Streptomyces coelicolor Secreted esterase (SCO6590)

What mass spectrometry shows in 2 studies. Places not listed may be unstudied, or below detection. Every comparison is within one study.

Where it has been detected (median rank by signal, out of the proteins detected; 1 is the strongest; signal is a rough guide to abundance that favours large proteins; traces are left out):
cultured cells  #1100 of 2000 (2 studies, 960 to 1300)

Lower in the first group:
strain 2H1A vs wild type [Streptomyces coelicolor colonies grown on SFM agar]: 2.7x (n=3)
strain 8H1B vs wild type [Streptomyces coelicolor colonies grown on SFM agar]: 2.1x (n=3)
strain 9H1B vs wild type [Streptomyces coelicolor colonies grown on SFM agar]: 1.8x (n=3)